== NLN Neurolysin, mitochondrial in Homo sapiens [Q9BYT8] (entries 1 to 290 of 870) ==

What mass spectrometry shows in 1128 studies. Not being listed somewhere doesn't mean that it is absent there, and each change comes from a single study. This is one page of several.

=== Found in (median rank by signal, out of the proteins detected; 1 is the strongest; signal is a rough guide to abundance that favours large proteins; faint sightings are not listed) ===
A549-hACE2 cells (Homo sapiens with Severe acute respiratory syndrome coronavirus 2)	rank 370 of 6700 (1 study)
A549-hACE2 cells	rank 380 of 6700 (1 study)
MEL202 R625G-DEG cells	rank 440 of 7900 (1 study)
embryonic stem cells	rank 420 of 7100 (6 studies, 310 to 1100)
osteosarcoma cells	rank 470 of 7100 (1 study)
stem cell-derived cerebral organoids	rank 420 of 5600 (1 study)
A549 cells (Homo sapiens with Simian adenovirus Y25 with Severe acute respiratory syndrome coronavirus 2)	rank 460 of 6400 (1 study)
UPMM3 cells	rank 360 of 3200 (1 study)
induced pluripotent stem cells	rank 570 of 7000 (20 studies, middle half 470 to 700)
UPMD2 cells	rank 400 of 3200 (1 study)
cervical squamous cell carcinoma cells	rank 570 of 6300 (1 study)
proximal tubular epithelial cells	rank 600 of 6400 (1 study)
A549 cells (Homo sapiens with Human adenovirus C serotype 5)	rank 590 of 5600 (1 study)
LNCaP AI cells	rank 650 of 6700 (1 study)
UPMM2 cells	rank 450 of 3000 (1 study)
A549 cells (Homo sapiens with Influenza A virus)	rank 720 of 7100 (4 studies, 410 to 920)
THP-1 macrophages (Homo sapiens with Vaccinia virus)	rank 730 of 7200 (1 study)
neuroblastoma cells	rank 540 of 3800 (1 study)
ovarian clear cell carcinoma cells	rank 680 of 6100 (1 study)
SUM159PT cells	rank 690 of 5600 (5 studies, 460 to 1300)
H9 embryonic stem cells	rank 620 of 4600 (1 study)
iPSC-derived neural cells	rank 840 of 8300 (1 study)
SNU-C5 cells (Homo sapiens with Escherichia coli)	rank 910 of 9100 (1 study)
Huh1 cells	rank 740 of 5900 (2 studies, 570 to 910)
SF188 cells	rank 510 of 2800 (1 study)
A549 cells	rank 770 of 6200 (31 studies, middle half 650 to 960)
SNU-C5 cells	rank 870 of 8000 (1 study)
KCNR cells	rank 920 of 8700 (1 study)
A673 cells	rank 760 of 5900 (2 studies, 540 to 980)
osteoblasts	rank 840 of 7100 (1 study)
NB1 cells	rank 920 of 8300 (2 studies, 730 to 1100)
embryoid bodies	rank 860 of 7200 (1 study)
U1 cells (Homo sapiens with Human immunodeficiency virus 1)	rank 830 of 6400 (1 study)
GSC456 glioblastoma stem cells	rank 870 of 7000 (1 study)
iPS cells	rank 600 of 3400 (5 studies, 410 to 870)
circulating osteoprogenitor cells	rank 560 of 2900 (1 study)
SCaBER cells	rank 770 of 5400 (1 study)
mesangial cells	rank 870 of 6800 (1 study)
92-1 cells	rank 570 of 2900 (1 study)
bladder cancer cell lines	rank 740 of 4900 (1 study)
A549 cells (Homo sapiens with Severe acute respiratory syndrome coronavirus 2)	rank 680 of 4100 (4 studies, 340 to 1400)
NALM-6 cells	rank 970 of 8100 (1 study)
LM2 cells	rank 930 of 7400 (1 study)
iPSC-derived cardiomyocyte differentiation culture	rank 720 of 4400 (1 study)
NCI-H2030 cells	rank 820 of 5600 (2 studies, 820 to 830)
ERα-CALUX cells	rank 760 of 4700 (1 study)
LUHMES cells	rank 770 of 4700 (2 studies, 550 to 990)
iPSC-derived neurons	rank 920 of 6800 (6 studies, 140 to 1400)
SK-N-BE(2) cells (Homo sapiens with Human alphaherpesvirus 3)	rank 840 of 5600 (1 study)
brain organoids (Homo sapiens with Oropouche virus)	rank 820 of 5200 (1 study)
oocytes	rank 500 of 1900 (1 study)
MRC-5 cells (Homo sapiens with Simian adenovirus Y25 with Severe acute respiratory syndrome coronavirus 2)	rank 890 of 5900 (1 study)
Calu-3 cells	rank 1000 of 7400 (2 studies, 580 to 1500)
LS180 cells	rank 1200 of 11000 (1 study)
BeWo b30 cells	rank 750 of 4000 (1 study)
giant cell tumor of bone cells	rank 1000 of 7000 (1 study)
iPSC-derived dopaminergic neurons	rank 1100 of 8800 (1 study)
cultured breast cell line	rank 1000 of 6900 (1 study)
MAST109 cells	rank 1100 of 8700 (1 study)
IGROV1 cells	rank 870 of 5200 (1 study)
iPSC-derived neuronal cells	rank 1100 of 7600 (1 study)
mammary epithelial and breast cancer cell lines	rank 800 of 4300 (1 study)
H441 cells	rank 1100 of 7600 (3 studies, 1000 to 1700)
iPSC-derived cardiac cells	rank 1000 of 6800 (1 study)
GP2d cells	rank 970 of 6200 (1 study)
Huh7 cells (Homo sapiens with MERS coronavirus)	rank 1000 of 6900 (1 study)
tumor pericytes	rank 920 of 5600 (1 study)
mammary xenograft tumor (Homo sapiens with Mus musculus)	rank 1100 of 8100 (1 study)
GAMG cells	rank 1000 of 7000 (2 studies)
placenta barrier model	rank 1000 of 7000 (1 study)
MCF7-TR cells	rank 700 of 3100 (1 study)
SK-N-BE(2) cells	rank 1000 of 6600 (2 studies, 800 to 1200)
skin tumor	rank 1000 of 6500 (1 study)
colon cancer cells	rank 1000 of 6100 (1 study)
LNCaP cells	rank 900 of 5000 (8 studies, middle half 720 to 1100)
U2OS cells	rank 890 of 4800 (20 studies, middle half 810 to 1200)
tumor-associated macrophages	rank 880 of 4700 (2 studies, 630 to 1100)
iPSC-derived myoblasts	rank 980 of 5700 (1 study)
CHLA-266 cells	rank 680 of 2700 (1 study)
macrophages	rank 790 of 3600 (2 studies, 640 to 940)
U937 cells	rank 960 of 5400 (6 studies, 560 to 1600)
HUVEC-CS cells	rank 1000 of 5900 (1 study)
A549 cells (Homo sapiens with Influenza B virus)	rank 970 of 5300 (1 study)
Mast97 cells	rank 1200 of 8700 (1 study)
induced neurons	rank 1000 of 5900 (5 studies, 920 to 2800)
RPMI-8226 cells	rank 930 of 4900 (3 studies, 890 to 1100)
dermal microvascular endothelial cells	rank 1100 of 6700 (2 studies, 790 to 1400)
Huh7 cells (Homo sapiens with SARS coronavirus)	rank 1100 of 6500 (1 study)
iPSC-derived astrocytes (Homo sapiens with JC polyomavirus)	rank 1200 of 7600 (1 study)
Calu-3 cells (Homo sapiens with Severe acute respiratory syndrome coronavirus 2)	rank 1200 of 7400 (4 studies, 620 to 2500)
CD34+ bone marrow cells	rank 860 of 4100 (1 study)
THP-1 macrophages	rank 950 of 4800 (8 studies, middle half 720 to 1100)
Huh7 cells	rank 1200 of 7400 (9 studies, middle half 1100 to 1800)
MRC-5 cells	rank 940 of 4700 (2 studies, 900 to 980)
pleura	rank 1000 of 5500 (1 study)
hTERT RPE-1 cells	rank 1200 of 7100 (3 studies, 840 to 1900)
hESC-derived organoids	rank 1200 of 7200 (1 study)
BT-474 cells	rank 1100 of 5800 (4 studies, 840 to 1500)
neural stem cells	rank 1300 of 8400 (2 studies, 1100 to 1400)
PNT1A cells	rank 1000 of 5300 (1 study)
H1299 cells	rank 1200 of 7300 (3 studies, 1200 to 1800)
medulloblastoma tumor	rank 1300 of 8300 (1 study)
BT-549 cells	rank 1100 of 5900 (4 studies, 850 to 1200)
trophectoderm-like cells	rank 1300 of 8600 (1 study)
Panc 10.05 cells	rank 1100 of 5500 (1 study)
DU145 cells	rank 1100 of 6200 (2 studies, 960 to 1300)
prostate tumor orthograft (Homo sapiens with Mus musculus)	rank 780 of 3000 (1 study)
NCI-H1568 cells	rank 1200 of 7200 (1 study)
lymphoma cell lines	rank 1400 of 9100 (1 study)
midbrain organoids	rank 960 of 4400 (2 studies, 710 to 1200)
primary hepatocytes	rank 1100 of 5400 (2 studies)
NT2 cells	rank 1200 of 6100 (2 studies, 1000 to 1300)
valve interstitial cells	rank 1300 of 7600 (1 study)
cortical organoids	rank 1000 of 4900 (4 studies, 790 to 1400)
SU.86.86 cells	rank 1300 of 7900 (1 study)
UMRC-2 cells	rank 730 of 2400 (1 study)
OCI-Ly1 cells	rank 1300 of 7900 (1 study)
ACH-3P cells	rank 760 of 2600 (1 study)
PEO1 cells	rank 1200 of 6300 (1 study)
ChiPS4 cells	rank 940 of 3900 (1 study)
SCC13 cells	rank 1000 of 4400 (1 study)
bone marrow mesenchymal stem cells	rank 1100 of 5500 (2 studies, 560 to 1700)
MDA-MB-468 cells	rank 1100 of 5600 (5 studies, 890 to 1600)
2-cell embryo	rank 1200 of 6100 (1 study)
lentoid bodies	rank 1400 of 8700 (1 study)
prefrontal cortex	rank 1400 of 8500 (1 study)
293T cells (Homo sapiens with Severe acute respiratory syndrome coronavirus 2)	rank 1300 of 7600 (1 study)
KBM-7 cells	rank 1300 of 7500 (1 study)
JHOC-5 cells	rank 1300 of 6900 (2 studies, 1100 to 1500)
monocyte-derived macrophages	rank 1100 of 5000 (8 studies, middle half 980 to 1500)
SKOV3-IP1 cells	rank 1200 of 6300 (1 study)
endothelial cells	rank 1000 of 4300 (1 study)
Ewing sarcoma cells	rank 1300 of 7300 (1 study)
BE(2)-C cells	rank 1200 of 5400 (2 studies, 950 to 1400)
cultured cancer cells	rank 1400 of 8300 (1 study)
EA.hy926 cells	rank 1400 of 7900 (2 studies, 920 to 1900)
kidney tubular epithelial cells	rank 1500 of 9200 (1 study)
SW620 cells	rank 1300 of 6500 (5 studies, 1100 to 2100)
HLE-B3 cells	rank 1100 of 4600 (1 study)
SKM-1 cells	rank 1300 of 6000 (1 study)
PSN1 cells	rank 1600 of 8900 (1 study)
HT-29 cells	rank 1400 of 7500 (5 studies, 960 to 1500)
germinal vesicle oocytes	rank 1300 of 6000 (1 study)
1321N1 cells	rank 1700 of 11000 (1 study)
HPAC cells	rank 1100 of 4300 (2 studies, 950 to 1200)
Caco-2 cells (Homo sapiens with Severe acute respiratory syndrome coronavirus 2)	rank 1200 of 5100 (4 studies, 890 to 1500)
TEX cells	rank 1400 of 6800 (1 study)
endometrium	rank 1100 of 4000 (1 study)
RD cells	rank 1500 of 7700 (2 studies, 1300 to 1600)
RC-K8 cells	rank 1500 of 7800 (1 study)
cancer-associated fibroblasts	rank 1400 of 6700 (2 studies, 1100 to 1700)
hepatic progenitor cells	rank 980 of 3400 (1 study)
Patu-T cells	rank 890 of 2800 (1 study)
cholangiocytes	rank 1500 of 7500 (1 study)
OCI-AML2 cells	rank 1200 of 5200 (2 studies, 860 to 1600)
HFFF-TERT fibroblasts (Homo sapiens with Human betaherpesvirus 5)	rank 1400 of 7000 (2 studies, 1400 to 1500)
glioblastoma cells	rank 1400 of 6400 (5 studies, 680 to 2800)
Flp-In 293 cells	rank 1500 of 7700 (1 study)
HCT116 cells	rank 1200 of 5300 (33 studies, middle half 960 to 1400)
Hs 578T cells	rank 1300 of 5600 (2 studies, 940 to 1600)
HAP1 cells	rank 1400 of 7100 (11 studies, middle half 1100 to 1700)
hepatocyte-like cells	rank 990 of 3300 (1 study)
MIA PaCa-2 cells	rank 1200 of 5200 (11 studies, middle half 1100 to 1600)
pancreatic duct-like organoids	rank 1200 of 5200 (2 studies, 1100 to 1400)
MCF7 and T47D cells	rank 1500 of 7400 (1 study)
iPSC-derived macrophages	rank 1200 of 4500 (4 studies, 1100 to 1800)
lung	rank 1600 of 8800 (3 studies, 1400 to 4100)
cancer cell lines	rank 1400 of 6900 (2 studies, 710 to 2200)
trophoblast stem cells	rank 1300 of 5200 (2 studies, 1100 to 1400)
HBEC3-KT cells	rank 1200 of 4600 (1 study)
skeletal muscle fibers	rank 930 of 2800 (2 studies, 920 to 930)
choroid plexus organoids	rank 1400 of 6300 (1 study)
Ewing sarcoma xenograft tumors (Homo sapiens with Mus musculus)	rank 1300 of 5600 (1 study)
foreskin fibroblasts	rank 1300 of 5100 (2 studies, 1200 to 1400)
PeTa cells	rank 1100 of 3700 (1 study)
medulloblastoma	rank 1500 of 7700 (2 studies, 1300 to 1800)
renal proximal tubular epithelial cells (Homo sapiens with BK polyomavirus)	rank 1500 of 7500 (1 study)
prostate cancer cells	rank 1600 of 8400 (2 studies, 1500 to 1700)
AML blasts	rank 1400 of 5800 (2 studies, 1100 to 1600)
SK-N-BE(2)-C cells	rank 1200 of 4700 (1 study)
MDA-MB-415 cells	rank 1100 of 4000 (1 study)
SW1990 cells	rank 1500 of 7000 (1 study)
RCC4 cells	rank 1400 of 6300 (1 study)
Huh7 cells (Homo sapiens with Severe acute respiratory syndrome coronavirus 2)	rank 1400 of 5900 (2 studies, 960 to 1800)
patient-derived tumoroids	rank 1500 of 6600 (1 study)
renal proximal tubular epithelial cells	rank 1600 of 7500 (1 study)
MCF-7 cells	rank 1200 of 4700 (29 studies, middle half 1000 to 1700)
dermal lymphatic endothelial cells	rank 1200 of 4600 (1 study)
HUVEC	rank 1400 of 6300 (6 studies, 1100 to 2400)
HD-MB03 cells	rank 1200 of 4300 (2 studies, 900 to 1500)
SK-BR-3 cells	rank 1400 of 5600 (1 study)
1BR3-hTERT cells	rank 1600 of 7400 (1 study)
KM12SM cells	rank 1500 of 6700 (1 study)
OVCAR-8 cells	rank 1400 of 6000 (3 studies, 1000 to 1900)
iPSC-derived midbrain dopaminergic neurons	rank 1500 of 6800 (2 studies, 1200 to 1800)
ES-2 cells	rank 1300 of 4800 (1 study)
bone marrow stromal stem cells	rank 1100 of 3700 (1 study)
glioma stem cells	rank 1700 of 8500 (2 studies, 1500 to 1900)
HBLAK cells	rank 910 of 2400 (1 study)
BLM cells	rank 1600 of 7700 (1 study)
A549-ACE2 cells (Homo sapiens with Severe acute respiratory syndrome coronavirus 2)	rank 1400 of 5700 (3 studies, 430 to 1700)
RKO cells	rank 1400 of 5600 (8 studies, middle half 1300 to 1500)
KM12L4a cells	rank 1400 of 5600 (1 study)
N/TERT-1 keratinocytes	rank 1600 of 6900 (1 study)
luminal progenitor cells	rank 1400 of 5800 (1 study)
HEK293T cells (Homo sapiens with Severe acute respiratory syndrome coronavirus 2)	rank 1400 of 5200 (1 study)
astrocytes (Homo sapiens with Human immunodeficiency virus 1 with Severe acute respiratory syndrome coronavirus 2)	rank 1400 of 5600 (1 study)
H1792 cells	rank 1000 of 2900 (1 study)
A549-ACE2 cells (Homo sapiens with Severe acute respiratory syndrome-related coronavirus)	rank 1400 of 5700 (1 study)
PLB-985 cells	rank 1500 of 5900 (1 study)
SW480 and SW620 cells	rank 1100 of 3700 (1 study)
SW1463 cells	rank 1800 of 8600 (1 study)
iPSC-derived cortical neurons	rank 1400 of 5500 (2 studies, 740 to 2100)
1411H cells	rank 870 of 2100 (1 study)
SW1710 cells	rank 960 of 2500 (1 study)
imBMEP-A cells	rank 1100 of 3500 (1 study)
neurons	rank 1500 of 5800 (1 study)
A-498 cells	rank 1400 of 5300 (2 studies, 1000 to 1800)
ME-1 cells	rank 1500 of 5800 (1 study)
N/TERT keratinocytes	rank 1300 of 4700 (1 study)
SNU-387 cells	rank 1500 of 6300 (2 studies, 1400 to 1700)
lung adenocarcinoma cells	rank 1600 of 7100 (2 studies, 690 to 2600)
NCM460 cells	rank 710 of 1300 (1 study)
gastric cancer cell lines	rank 1700 of 7500 (1 study)
aortic endothelial cells	rank 1500 of 6100 (2 studies, 960 to 2100)
OVCAR-3 cells	rank 1800 of 8700 (2 studies, 1600 to 2000)
NCI-H1975 cells	rank 1400 of 5500 (2 studies, 1000 to 1800)
OCI cells	rank 1000 of 2900 (1 study)
H460 cells	rank 1400 of 4800 (2 studies, 840 to 1900)
internal thoracic artery endothelial cells	rank 1100 of 3000 (1 study)
liver spheroids	rank 1500 of 5900 (1 study)
induced hepatocytes	rank 1500 of 5900 (1 study)
T24 cells	rank 1100 of 3000 (3 studies, 930 to 1200)
cerebral organoids	rank 1500 of 5700 (8 studies, middle half 700 to 1900)
SH-SY5Y cells	rank 1700 of 7100 (15 studies, middle half 1400 to 1800)
A549-ACE2 cells	rank 1500 of 5700 (3 studies, 460 to 1800)
LS174T cells	rank 1400 of 4700 (2 studies, 1100 to 1600)
astrocytes (Homo sapiens with Severe acute respiratory syndrome coronavirus 2)	rank 1500 of 5600 (1 study)
OV81.2 cells	rank 1700 of 7200 (1 study)
NIH:OVCAR-3 cells	rank 1400 of 4900 (1 study)
PL45 cells	rank 990 of 2500 (1 study)
SIG-M5 cells	rank 1500 of 5800 (1 study)
H4 cells	rank 1400 of 5100 (1 study)
Hep3B2.1-7 cells	rank 1600 of 6600 (1 study)
naive pluripotent stem cells	rank 1300 of 4300 (1 study)
bone marrow mesenchymal progenitor cells	rank 1200 of 3500 (1 study)
pancreatic cancer cells	rank 1600 of 6300 (3 studies, 1600 to 1800)
iPSC-derived microglia	rank 1400 of 4800 (4 studies, 1000 to 1800)
dental pulp stem cells	rank 1300 of 4400 (1 study)
OECM-1 cells	rank 1600 of 6700 (1 study)
SW480 cells	rank 1700 of 6700 (8 studies, middle half 1400 to 2100)
Merkel cell carcinoma xenograft tumor (Homo sapiens with Mus musculus)	rank 2100 of 11000 (1 study)
THP-1 cells	rank 1400 of 4600 (18 studies, middle half 1100 to 1700)
MKL-1 cells (Homo sapiens with Merkel cell polyomavirus)	rank 1300 of 3900 (1 study)
KYSE-270 cells	rank 1900 of 8300 (1 study)
TT cells	rank 1800 of 8100 (1 study)
THP-1 cells (Homo sapiens with Semliki Forest virus)	rank 1400 of 4900 (1 study)
T47D cells	rank 1300 of 4300 (8 studies, middle half 1200 to 1600)
Caco-2 cells	rank 1500 of 5200 (5 studies, 920 to 3100)
double-positive cells	rank 1600 of 5800 (1 study)
AML cells	rank 1600 of 5800 (4 studies, 440 to 3300)
occipital artery	rank 1300 of 4200 (1 study)
WaGa cells (Homo sapiens with Merkel cell polyomavirus)	rank 1300 of 4200 (1 study)
iPSC-derived astrocytes	rank 1700 of 6800 (4 studies, 940 to 2000)
MCF10A cells	rank 1600 of 5600 (9 studies, middle half 1300 to 1800)
HCCLM3 cells	rank 1600 of 5800 (1 study)
Panc-1 cells	rank 1600 of 5900 (7 studies, 1400 to 2100)
A2780 cells	rank 1800 of 7300 (3 studies, 1300 to 2200)
liver sinusoidal endothelial cells	rank 1700 of 6800 (1 study)
HFFF-TERT fibroblasts (Homo sapiens with Vaccinia virus)	rank 1700 of 6900 (2 studies, 1500 to 2000)
iPSC-derived endothelial cells	rank 1700 of 6700 (1 study)
kidney tubulointerstitium	rank 1700 of 6800 (1 study)
EGI-1 cells	rank 1600 of 5800 (1 study)
Ishikawa cells	rank 1500 of 5400 (2 studies, 1500 to 1600)
MOLM-13 cells	rank 1500 of 4800 (4 studies, 640 to 1800)
brain microvascular endothelial cells	rank 1500 of 4900 (5 studies, 820 to 2300)
kidney tubules	rank 1500 of 5000 (1 study)
SNU-423 cells	rank 1700 of 6600 (1 study)
acute myeloid leukemia cells	rank 1400 of 4300 (1 study)
AsPC-1 cells	rank 1400 of 4000 (3 studies, 1100 to 1400)
A1847 cells	rank 1400 of 4400 (1 study)
SU-DIPGXIII cells	rank 1100 of 2600 (1 study)
NCI-H929 cells	rank 2000 of 8500 (1 study)
liver	rank 1500 of 4800 (18 studies, middle half 1300 to 1900)
ML-2 cells	rank 1600 of 5800 (1 study)
MV4-11 cells	rank 1700 of 6300 (6 studies, 1300 to 2500)
neural progenitor cells	rank 1800 of 6500 (4 studies, 740 to 2500)
brain endothelial cells	rank 2000 of 8500 (1 study)
synovial membrane	rank 1800 of 7000 (1 study)
hepatocyte spheroids	rank 1200 of 3200 (3 studies, 1200 to 1500)